Title: ATP6V1B2, ATPase H+ transporting V1 subunit B2, Ovis aries

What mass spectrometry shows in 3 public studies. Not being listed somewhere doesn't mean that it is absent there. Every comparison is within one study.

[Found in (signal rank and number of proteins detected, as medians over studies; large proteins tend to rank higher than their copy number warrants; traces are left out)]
lymphatic muscle cells [rank 350 of 770 (1 study)]
sperm [rank 330 of 580 (1 study)]
liver [rank 1000 of 4800 (1 study)]